## PCSK1 (Neuroendocrine convertase 1), Bos taurus

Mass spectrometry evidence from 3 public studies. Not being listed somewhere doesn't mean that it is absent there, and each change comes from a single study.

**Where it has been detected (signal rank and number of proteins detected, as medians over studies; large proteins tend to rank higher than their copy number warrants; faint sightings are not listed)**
* arcuate nucleus — no. 830 of 4300 (1 study)
* anterior pituitary — no. 790 of 3800 (1 study)
* vitreous humor — no. 670 of 1200 (1 study)

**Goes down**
* anterior pituitary gland of 21-week-old Angus heifer calves | high plane of nutrition vs moderate plane of nutrition | 1.7x (n=12)